## Xenopus tropicalis Insulin degrading enzyme (ide)

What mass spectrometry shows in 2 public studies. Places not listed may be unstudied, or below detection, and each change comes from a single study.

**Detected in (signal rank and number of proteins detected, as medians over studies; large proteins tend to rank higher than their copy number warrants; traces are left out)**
  toe tip  rank 1100 of 2300 (1 study)
  back skin  rank 1100 of 2100 (1 study)
  toe tip with claw  rank 1100 of 2100 (1 study)

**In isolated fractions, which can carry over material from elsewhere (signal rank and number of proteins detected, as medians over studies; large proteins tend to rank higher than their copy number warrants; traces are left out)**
  skin, stratum corneum  rank 160 of 1200 (1 study)